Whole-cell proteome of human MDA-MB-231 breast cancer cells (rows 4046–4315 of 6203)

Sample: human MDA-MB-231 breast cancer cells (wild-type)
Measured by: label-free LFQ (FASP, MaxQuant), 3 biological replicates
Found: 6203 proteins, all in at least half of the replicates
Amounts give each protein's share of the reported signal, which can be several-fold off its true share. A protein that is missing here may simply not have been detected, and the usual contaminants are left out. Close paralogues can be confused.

UTP23, rRNA-processing protein UTP23 homolog [Q9BRU9]	8.9 ppm
COG5, Conserved oligomeric Golgi complex subunit 5 [Q9UP83]	8.9 ppm
MFN2, Mitofusin-2 [O95140]	8.9 ppm
GGPS1, Geranylgeranyl pyrophosphate synthase [O95749]	8.9 ppm
PEX3, Peroxisomal biogenesis factor 3 [P56589]	8.9 ppm
TMEM87A, Transmembrane protein 87A [Q8NBN3]	8.9 ppm
BUD13, BUD13 homolog [Q9BRD0]	8.9 ppm
ITPRIP, Inositol 1,4,5-trisphosphate receptor-interacting protein [Q8IWB1]	8.9 ppm
MKRN2, E3 ubiquitin-protein ligase makorin-2 [Q9H000]	8.9 ppm
IKBKE, Inhibitor of nuclear factor kappa-B kinase subunit epsilon [Q14164]	8.9 ppm
MPHOSPH8, M-phase phosphoprotein 8 [Q99549]	8.9 ppm
RAB31, Ras-related protein Rab-31 [Q13636]	8.9 ppm
DHRS4, Dehydrogenase/reductase SDR family member 4 [Q9BTZ2]	8.9 ppm
MADD, MAP kinase-activating death domain protein [Q8WXG6]	8.9 ppm
GNAI1, Guanine nucleotide-binding protein G(i) subunit alpha-1 [P63096]	8.9 ppm
SLC25A15, Mitochondrial ornithine transporter 1 [Q9Y619]	8.8 ppm
TOMM20, Mitochondrial import receptor subunit TOM20 homolog [Q15388]	8.8 ppm
BPI, Bactericidal permeability-increasing protein [P17213]	8.8 ppm
RBM6, RNA-binding protein 6 [P78332]	8.8 ppm
ZFP91, E3 ubiquitin-protein ligase ZFP91 [Q96JP5]	8.8 ppm
RPS19BP1, Active regulator of SIRT1 [Q86WX3]	8.8 ppm
CLNS1A, Methylosome subunit pICln [P54105]	8.8 ppm
XIAP, E3 ubiquitin-protein ligase XIAP [P98170]	8.8 ppm
FRG1, Protein FRG1 [Q14331]	8.8 ppm
MED23, Mediator of RNA polymerase II transcription subunit 23 [Q9ULK4]	8.8 ppm
CACTIN, Splicing factor Cactin [Q8WUQ7]	8.8 ppm
MTX3, Metaxin-3 [Q5HYI7]	8.8 ppm
PRKACB, cAMP-dependent protein kinase catalytic subunit beta [P22694]	8.7 ppm
PLXNA2, Plexin-A2 [O75051]	8.7 ppm
CDYL, Chromodomain Y-like protein [Q9Y232]	8.7 ppm
ZCCHC8, Zinc finger CCHC domain-containing protein 8 [Q6NZY4]	8.7 ppm
SLC25A29, Mitochondrial basic amino acids transporter [Q8N8R3]	8.7 ppm
NRAS, GTPase NRas [P01111]	8.7 ppm
LAMA5, Laminin subunit alpha-5 [O15230]	8.7 ppm
DTX2, Probable E3 ubiquitin-protein ligase DTX2 [Q86UW9]	8.7 ppm
PGGT1B, Geranylgeranyl transferase type-1 subunit beta [P53609]	8.7 ppm
TMED3, Transmembrane emp24 domain-containing protein 3 [Q9Y3Q3]	8.7 ppm
TIMM29, Mitochondrial import inner membrane translocase subunit Tim29 [Q9BSF4]	8.7 ppm
EPC2, Enhancer of polycomb homolog 2 [Q52LR7]	8.7 ppm
GCC1, GRIP and coiled-coil domain-containing protein 1 [Q96CN9]	8.7 ppm
ORMDL1/ORMDL2, ORM1-like protein 1 [Q9P0S3]	8.7 ppm
C17orf75, Protein Njmu-R1 [Q9HAS0]	8.6 ppm
TLN2, Talin-2 [Q9Y4G6]	8.6 ppm
WAC, WW domain-containing adapter protein with coiled-coil [Q9BTA9]	8.6 ppm
BLTP2, Bridge-like lipid transfer protein family member 2 [Q14667]	8.6 ppm
DGLUCY, D-glutamate cyclase, mitochondrial [Q7Z3D6]	8.6 ppm
ARRDC1, Arrestin domain-containing protein 1 [Q8N5I2]	8.6 ppm
SORBS2, Sorbin and SH3 domain-containing protein 2 [O94875]	8.6 ppm
MVD, Diphosphomevalonate decarboxylase [P53602]	8.6 ppm
TAF7, Transcription initiation factor TFIID subunit 7 [Q15545]	8.6 ppm
SLC23A2, Solute carrier family 23 member 2 [Q9UGH3]	8.6 ppm
RRP7A, Ribosomal RNA-processing protein 7 homolog A [Q9Y3A4]	8.6 ppm
FIBP, Acidic fibroblast growth factor intracellular-binding protein [O43427]	8.6 ppm
TMEM132A, Transmembrane protein 132A [Q24JP5]	8.6 ppm
APCDD1L, Protein APCDD1-like [Q8NCL9]	8.6 ppm
APOO, MICOS complex subunit MIC26 [Q9BUR5]	8.6 ppm
ROMO1, Reactive oxygen species modulator 1 [P60602]	8.6 ppm
PKP4, Plakophilin-4 [Q99569]	8.6 ppm
CNOT11, CCR4-NOT transcription complex subunit 11 [Q9UKZ1]	8.6 ppm
DBR1, Lariat debranching enzyme [Q9UK59]	8.6 ppm
BECN1, Beclin-1 [Q14457]	8.5 ppm
GLT8D1, Glycosyltransferase 8 domain-containing protein 1 [Q68CQ7]	8.5 ppm
TMEM41A, Transmembrane protein 41A [Q96HV5]	8.5 ppm
RAD18, E3 ubiquitin-protein ligase RAD18 [Q9NS91]	8.5 ppm
CCNK, Cyclin-K [O75909]	8.5 ppm
FKBP15, FK506-binding protein 15 [Q5T1M5]	8.5 ppm
PPP2R5B, Serine/threonine-protein phosphatase 2A 56 kDa regulatory subunit beta isoform [Q15173]	8.5 ppm
PIK3R2, Phosphatidylinositol 3-kinase regulatory subunit beta [O00459]	8.5 ppm
NDUFB6, NADH dehydrogenase [ubiquinone] 1 beta subcomplex subunit 6 [O95139]	8.5 ppm
LIPA, Lysosomal acid lipase/cholesteryl ester hydrolase [P38571]	8.5 ppm
ISY1, Pre-mRNA-splicing factor ISY1 homolog [Q9ULR0]	8.5 ppm
CHMP6, Charged multivesicular body protein 6 [Q96FZ7]	8.5 ppm
NFKBIB, NF-kappa-B inhibitor beta [Q15653]	8.5 ppm
PRCP, Lysosomal Pro-X carboxypeptidase [P42785]	8.5 ppm
ANAPC4, Anaphase-promoting complex subunit 4 [Q9UJX5]	8.5 ppm
MED24, Mediator of RNA polymerase II transcription subunit 24 [O75448]	8.5 ppm
MAP4K5, Mitogen-activated protein kinase kinase kinase kinase 5 [Q9Y4K4]	8.5 ppm
ZFYVE16, Zinc finger FYVE domain-containing protein 16 [Q7Z3T8]	8.5 ppm
HAUS6, HAUS augmin-like complex subunit 6 [Q7Z4H7]	8.5 ppm
PLCD1, 1-phosphatidylinositol 4,5-bisphosphate phosphodiesterase delta-1 [P51178]	8.5 ppm
CCDC137, Coiled-coil domain-containing protein 137 [Q6PK04]	8.4 ppm
IL1A, Interleukin-1 alpha [P01583]	8.4 ppm
PALS1, Protein PALS1 [Q8N3R9]	8.4 ppm
CENPV, Centromere protein V [Q7Z7K6]	8.4 ppm
JUN, Transcription factor Jun [P05412]	8.4 ppm
DERPC, Decreased expression in renal and prostate cancer protein [P0CG12]	8.4 ppm
MTIF2, Translation initiation factor IF-2, mitochondrial [P46199]	8.4 ppm
DCTN6, Dynactin subunit 6 [O00399]	8.4 ppm
SELENBP1, Methanethiol oxidase [Q13228]	8.4 ppm
QRSL1, Glutamyl-tRNA(Gln) amidotransferase subunit A, mitochondrial [Q9H0R6]	8.4 ppm
GUK1, Guanylate kinase [Q16774]	8.3 ppm
CSNK1E, Casein kinase I isoform epsilon [P49674]	8.3 ppm
NCBP2AS2, Protein NCBP2AS2 [Q69YL0]	8.3 ppm
OASL, 2'-5'-oligoadenylate synthase-like protein [Q15646]	8.3 ppm
BCL2L13, Bcl-2-like protein 13 [Q9BXK5]	8.3 ppm
TAF8, Transcription initiation factor TFIID subunit 8 [Q7Z7C8]	8.3 ppm
SMYD3, Histone-lysine N-methyltransferase SMYD3 [Q9H7B4]	8.3 ppm
SAP130, Histone deacetylase complex subunit SAP130 [Q9H0E3]	8.3 ppm
ABCC4, ATP-binding cassette sub-family C member 4 [O15439]	8.3 ppm
GNPAT, Dihydroxyacetone phosphate acyltransferase [O15228]	8.3 ppm
GMPR, GMP reductase 1 [P36959]	8.3 ppm
PPP1R21, Protein phosphatase 1 regulatory subunit 21 [Q6ZMI0]	8.3 ppm
ARL8A, ADP-ribosylation factor-like protein 8A [Q96BM9]	8.3 ppm
CHMP1B, Charged multivesicular body protein 1b [Q7LBR1]	8.3 ppm
DDA1, DET1- and DDB1-associated protein 1 [Q9BW61]	8.3 ppm
AHR, Aryl hydrocarbon receptor [P35869]	8.3 ppm
LMBRD2, G-protein coupled receptor-associated protein LMBRD2 [Q68DH5]	8.3 ppm
RALBP1, RalA-binding protein 1 [Q15311]	8.3 ppm
ACYP2, Acylphosphatase-2 [P14621]	8.3 ppm
RFX1, MHC class II regulatory factor RFX1 [P22670]	8.3 ppm
ECT2, Protein ECT2 [Q9H8V3]	8.3 ppm
FPGS, Folylpolyglutamate synthase, mitochondrial [Q05932]	8.3 ppm
TRAPPC6B, Trafficking protein particle complex subunit 6B [Q86SZ2]	8.2 ppm
CMTM6, CKLF-like MARVEL transmembrane domain-containing protein 6 [Q9NX76]	8.2 ppm
APOOL, MICOS complex subunit MIC27 [Q6UXV4]	8.2 ppm
MICOS13, MICOS complex subunit MIC13 [Q5XKP0]	8.2 ppm
STAT5B, Signal transducer and activator of transcription 5B [P51692]	8.2 ppm
HINT3, Adenosine 5'-monophosphoramidase HINT3 [Q9NQE9]	8.2 ppm
KYAT1, Kynurenine--oxoglutarate transaminase 1 [Q16773]	8.2 ppm
HAX1, HCLS1-associated protein X-1 [O00165]	8.2 ppm
FDXR, NADPH:adrenodoxin oxidoreductase, mitochondrial [P22570]	8.2 ppm
PNPLA8, Calcium-independent phospholipase A2-gamma [Q9NP80]	8.2 ppm
TOE1, Target of EGR1 protein 1 [Q96GM8]	8.2 ppm
HAUS8, HAUS augmin-like complex subunit 8 [Q9BT25]	8.2 ppm
MRI1, Methylthioribose-1-phosphate isomerase [Q9BV20]	8.2 ppm
CGGBP1, CGG triplet repeat-binding protein 1 [Q9UFW8]	8.2 ppm
CREG1, Protein CREG1 [O75629]	8.2 ppm
COMMD4, COMM domain-containing protein 4 [Q9H0A8]	8.1 ppm
Q6ZSR9, Uncharacterized protein FLJ45252	8.1 ppm
TRAM2, Translocating chain-associated membrane protein 2 [Q15035]	8.1 ppm
ZC3HC1, Zinc finger C3HC-type protein 1 [Q86WB0]	8.1 ppm
NAA30, N-alpha-acetyltransferase 30 [Q147X3]	8.1 ppm
GTF2H1, General transcription factor IIH subunit 1 [P32780]	8.1 ppm
ADGRF5, Adhesion G protein-coupled receptor F5 [Q8IZF2]	8.1 ppm
NUDT15, Nucleotide triphosphate diphosphatase NUDT15 [Q9NV35]	8.1 ppm
PKP3, Plakophilin-3 [Q9Y446]	8.1 ppm
OSBPL10, Oxysterol-binding protein-related protein 10 [Q9BXB5]	8.1 ppm
NMI, N-myc-interactor [Q13287]	8.1 ppm
KIF3A, Kinesin-like protein KIF3A [Q9Y496]	8.1 ppm
PSEN1, Presenilin-1 [P49768]	8.1 ppm
CUSTOS, Protein CUSTOS [Q96C57]	8 ppm
SHOC2, Leucine-rich repeat protein SHOC-2 [Q9UQ13]	8 ppm
KDM5C, Lysine-specific demethylase 5C [P41229]	8 ppm
BOD1L1, Biorientation of chromosomes in cell division protein 1-like 1 [Q8NFC6]	8 ppm
MCUR1, Mitochondrial calcium uniporter regulator 1 [Q96AQ8]	8 ppm
NDUFA11, NADH dehydrogenase [ubiquinone] 1 alpha subcomplex subunit 11 [Q86Y39]	8 ppm
OXR1, Oxidation resistance protein 1 [Q8N573]	8 ppm
YIF1A, Protein YIF1A [O95070]	8 ppm
HEATR6, HEAT repeat-containing protein 6 [Q6AI08]	8 ppm
ACAP2, Arf-GAP with coiled-coil, ANK repeat and PH domain-containing protein 2 [Q15057]	8 ppm
TFB1M, Dimethyladenosine transferase 1, mitochondrial [Q8WVM0]	8 ppm
ASH2L, Set1/Ash2 histone methyltransferase complex subunit ASH2 [Q9UBL3]	8 ppm
WRAP53, Telomerase Cajal body protein 1 [Q9BUR4]	8 ppm
DDX52, Probable ATP-dependent RNA helicase DDX52 [Q9Y2R4]	8 ppm
LAMTOR5, Ragulator complex protein LAMTOR5 [O43504]	7.9 ppm
PTPMT1, Phosphatidylglycerophosphatase and protein-tyrosine phosphatase 1 [Q8WUK0]	7.9 ppm
BABAM2, BRISC and BRCA1-A complex member 2 [Q9NXR7]	7.9 ppm
TMEM63B, Mechanosensitive cation channel TMEM63B [Q5T3F8]	7.9 ppm
DDX31, ATP-dependent DNA helicase DDX31 [Q9H8H2]	7.9 ppm
COMMD9, COMM domain-containing protein 9 [Q9P000]	7.9 ppm
MAP7D3, MAP7 domain-containing protein 3 [Q8IWC1]	7.9 ppm
STS, Steryl-sulfatase [P08842]	7.9 ppm
MITD1, MIT domain-containing protein 1 [Q8WV92]	7.9 ppm
TTI2, TELO2-interacting protein 2 [Q6NXR4]	7.9 ppm
CLDN4, Claudin-4 [O14493]	7.9 ppm
ZNF706, Zinc finger protein 706 [Q9Y5V0]	7.9 ppm
NFYA, Nuclear transcription factor Y subunit alpha [P23511]	7.9 ppm
BDH2, Dehydrogenase/reductase SDR family member 6 [Q9BUT1]	7.9 ppm
MICU2, Calcium uptake protein 2, mitochondrial [Q8IYU8]	7.9 ppm
SNX18, Sorting nexin-18 [Q96RF0]	7.9 ppm
POLR2J/POLR2J3/POLR2J2, DNA-directed RNA polymerase II subunit RPB11-a [P52435]	7.9 ppm
MINK1, Misshapen-like kinase 1 [Q8N4C8]	7.9 ppm
MRPL33, Large ribosomal subunit protein bL33m [O75394]	7.8 ppm
KIF21B, Kinesin-like protein KIF21B [O75037]	7.8 ppm
INPP4B, Inositol polyphosphate 4-phosphatase type II [O15327]	7.8 ppm
MRM3, rRNA methyltransferase 3, mitochondrial [Q9HC36]	7.8 ppm
PCNX3, Pecanex-like protein 3 [Q9H6A9]	7.8 ppm
BCAS3, BCAS3 microtubule associated cell migration factor [Q9H6U6]	7.8 ppm
TACC2, Transforming acidic coiled-coil-containing protein 2 [O95359]	7.8 ppm
GGH, Gamma-glutamyl hydrolase [Q92820]	7.8 ppm
RNASEH2C, Ribonuclease H2 subunit C [Q8TDP1]	7.8 ppm
CHD2, Chromodomain-helicase-DNA-binding protein 2 [O14647]	7.8 ppm
OGFOD3, 2-oxoglutarate and iron-dependent oxygenase domain-containing protein 3 [Q6PK18]	7.8 ppm
AGTPBP1, Cytosolic carboxypeptidase 1 [Q9UPW5]	7.8 ppm
TMPPE, Transmembrane protein with metallophosphoesterase domain [Q6ZT21]	7.8 ppm
MRC2, C-type mannose receptor 2 [Q9UBG0]	7.8 ppm
CWF19L1, CWF19-like protein 1 [Q69YN2]	7.7 ppm
EIF4EBP1, Eukaryotic translation initiation factor 4E-binding protein 1 [Q13541]	7.7 ppm
TBC1D24, TBC1 domain family member 24 [Q9ULP9]	7.7 ppm
MYH4/MYH7/MYH8/…, Myosin-4 [Q9Y623]	7.7 ppm
TTC13, Tetratricopeptide repeat protein 13 [Q8NBP0]	7.7 ppm
ZNF787, Zinc finger protein 787 [Q6DD87]	7.7 ppm
ZNF593, Zinc finger protein 593 [O00488]	7.7 ppm
TMEM259, Membralin [Q4ZIN3]	7.7 ppm
ARHGAP45, Rho GTPase-activating protein 45 [Q92619]	7.7 ppm
USP16, Ubiquitin carboxyl-terminal hydrolase 16 [Q9Y5T5]	7.7 ppm
UNC119B, Protein unc-119 homolog B [A6NIH7]	7.7 ppm
UBAP1, Ubiquitin-associated protein 1 [Q9NZ09]	7.7 ppm
PARP10, Protein mono-ADP-ribosyltransferase PARP10 [Q53GL7]	7.7 ppm
RBMS1, RNA-binding motif, single-stranded-interacting protein 1 [P29558]	7.7 ppm
GSDMD, Gasdermin-D [P57764]	7.7 ppm
MAP3K7, Mitogen-activated protein kinase kinase kinase 7 [O43318]	7.7 ppm
CDCA5, Sororin [Q96FF9]	7.6 ppm
MOCS2, Molybdopterin synthase catalytic subunit [O96007]	7.6 ppm
OSBPL11, Oxysterol-binding protein-related protein 11 [Q9BXB4]	7.6 ppm
GLYR1, Cytokine-like nuclear factor N-PAC [Q49A26]	7.6 ppm
CDK5, Cyclin-dependent kinase 5 [Q00535]	7.6 ppm
KCTD9, BTB/POZ domain-containing protein KCTD9 [Q7L273]	7.6 ppm
TMEM209, Transmembrane protein 209 [Q96SK2]	7.6 ppm
TRAPPC12, Trafficking protein particle complex subunit 12 [Q8WVT3]	7.6 ppm
CCDC90B, Coiled-coil domain-containing protein 90B, mitochondrial [Q9GZT6]	7.6 ppm
DHX35, Probable ATP-dependent RNA helicase DHX35 [Q9H5Z1]	7.5 ppm
BRD8, Bromodomain-containing protein 8 [Q9H0E9]	7.5 ppm
COQ6, Ubiquinone biosynthesis monooxygenase COQ6, mitochondrial [Q9Y2Z9]	7.5 ppm
FNBP1L, Formin-binding protein 1-like [Q5T0N5]	7.5 ppm
MCM3AP, Germinal-center associated nuclear protein [O60318]	7.5 ppm
SIRT2, NAD-dependent protein deacetylase sirtuin-2 [Q8IXJ6]	7.5 ppm
FBXO7, F-box only protein 7 [Q9Y3I1]	7.5 ppm
TGFBRAP1, Transforming growth factor-beta receptor-associated protein 1 [Q8WUH2]	7.5 ppm
CNNM3, Metal transporter CNNM3 [Q8NE01]	7.5 ppm
RCOR1, REST corepressor 1 [Q9UKL0]	7.5 ppm
MLLT1, Protein ENL [Q03111]	7.5 ppm
HDAC7, Histone deacetylase 7 [Q8WUI4]	7.5 ppm
GATB, Glutamyl-tRNA(Gln) amidotransferase subunit B, mitochondrial [O75879]	7.5 ppm
PEX16, Peroxisomal membrane protein PEX16 [Q9Y5Y5]	7.5 ppm
RIMOC1, RAB7A-interacting MON1-CCZ1 complex subunit 1 [A6NDU8]	7.5 ppm
PTMA, Prothymosin alpha [P06454]	7.5 ppm
GPAT3, Glycerol-3-phosphate acyltransferase 3 [Q53EU6]	7.5 ppm
WIZ, Protein Wiz [O95785]	7.4 ppm
DLGAP4, Disks large-associated protein 4 [Q9Y2H0]	7.4 ppm
PTRH1, Peptidyl-tRNA hydrolase [Q86Y79]	7.4 ppm
COPRS, Coordinator of PRMT5 and differentiation stimulator [Q9NQ92]	7.4 ppm
TXNL4A, Thioredoxin-like protein 4A [P83876]	7.4 ppm
ZFYVE1, Zinc finger FYVE domain-containing protein 1 [Q9HBF4]	7.4 ppm
FASTKD5, FAST kinase domain-containing protein 5, mitochondrial [Q7L8L6]	7.4 ppm
KCT2, Keratinocyte-associated transmembrane protein 2 [Q8NC54]	7.4 ppm
GPATCH4, G patch domain-containing protein 4 [Q5T3I0]	7.4 ppm
MRPS11, Small ribosomal subunit protein uS11m [P82912]	7.4 ppm
MIPEP, Mitochondrial intermediate peptidase [Q99797]	7.3 ppm
RILPL1, RILP-like protein 1 [Q5EBL4]	7.3 ppm
ANXA8L1/ANXA8, Annexin A8-like protein 1 [Q5VT79]	7.3 ppm
KIF13B, Kinesin-like protein KIF13B [Q9NQT8]	7.3 ppm
WDR37, WD repeat-containing protein 37 [Q9Y2I8]	7.3 ppm
CANT1, Soluble calcium-activated nucleotidase 1 [Q8WVQ1]	7.3 ppm
ZZEF1, Zinc finger ZZ-type and EF-hand domain-containing protein 1 [O43149]	7.3 ppm
NDUFC2/NDUFC2-KCTD14, NADH dehydrogenase [ubiquinone] 1 subunit C2 [O95298]	7.3 ppm
ZC3H7A, Zinc finger CCCH domain-containing protein 7A [Q8IWR0]	7.3 ppm
PDRG1, p53 and DNA damage-regulated protein 1 [Q9NUG6]	7.3 ppm
SMARCAD1, SWI/SNF-related matrix-associated actin-dependent regulator of chromatin subfamily A containing DEAD/H box 1 [Q9H4L7]	7.3 ppm
TUSC3, Dolichyl-diphosphooligosaccharide--protein glycosyltransferase subunit TUSC3 [Q13454]	7.3 ppm
FAM76B, Protein FAM76B [Q5HYJ3]	7.3 ppm
SLC35F2, Solute carrier family 35 member F2 [Q8IXU6]	7.3 ppm
VPS36, Vacuolar protein-sorting-associated protein 36 [Q86VN1]	7.3 ppm
OTUD7B, OTU domain-containing protein 7B [Q6GQQ9]	7.3 ppm
TAF12, Transcription initiation factor TFIID subunit 12 [Q16514]	7.3 ppm
PSMG3, Proteasome assembly chaperone 3 [Q9BT73]	7.2 ppm
CFAP36, Cilia- and flagella-associated protein 36 [Q96G28]	7.2 ppm
YIPF5, Protein YIPF5 [Q969M3]	7.2 ppm
FAM177A1, Protein FAM177A1 [Q8N128]	7.2 ppm
UBE2L6, Ubiquitin/ISG15-conjugating enzyme E2 L6 [O14933]	7.2 ppm
DENND10/DENND10P1, DENN domain-containing protein 10 [Q8TCE6]	7.2 ppm
NCOA6, Nuclear receptor coactivator 6 [Q14686]	7.2 ppm
FBXO2, F-box only protein 2 [Q9UK22]	7.2 ppm
POLR1F, DNA-directed RNA polymerase I subunit RPA43 [Q3B726]	7.2 ppm
MIDEAS, Mitotic deacetylase-associated SANT domain protein [Q6PJG2]	7.2 ppm
POLA2, DNA polymerase alpha subunit B [Q14181]	7.2 ppm
EP400, E1A-binding protein p400 [Q96L91]	7.2 ppm
G6PC3, Glucose-6-phosphatase 3 [Q9BUM1]	7.2 ppm
TRMT2A, tRNA (uracil-5-)-methyltransferase homolog A [Q8IZ69]	7.2 ppm
FLCN, Folliculin [Q8NFG4]	7.2 ppm